pcdh1b (Protocadherin 1b) in Danio rerio

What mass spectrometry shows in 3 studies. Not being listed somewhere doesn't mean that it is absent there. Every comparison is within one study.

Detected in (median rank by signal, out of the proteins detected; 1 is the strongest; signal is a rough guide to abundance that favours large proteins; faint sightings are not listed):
- ventricle — #3300 of 5000 (1 study)
- larva — #3800 of 6000 (1 study)
- PAC2 cells — #4000 of 6400 (1 study)

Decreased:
- zebrafish PAC2 embryonic cell line cultured cells; day 14 (stationary phase) vs day 8 (exponential phase): 1.8-fold (n=4)
- zebrafish PAC2 embryonic cell line cultured cells; day 28 (late stationary phase) vs day 4 (early exponential phase): 4.3-fold (n=3)